# St3 (Sulfotransferase 3, isoform C) in Drosophila melanogaster

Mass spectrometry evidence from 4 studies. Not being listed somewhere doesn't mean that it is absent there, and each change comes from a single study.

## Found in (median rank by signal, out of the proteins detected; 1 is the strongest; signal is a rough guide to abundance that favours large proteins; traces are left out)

* larva [no. 3100 of 5000 (1 study)]
* head [no. 3700 of 6200 (2 studies, 3400 to 4100)]
* prepupa [no. 4500 of 6900 (1 study)]

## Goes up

* P. entomophila infection (16 h) vs uninfected, in dissected guts of adult female Drosophila melanogaster: 2.2-fold (n=5)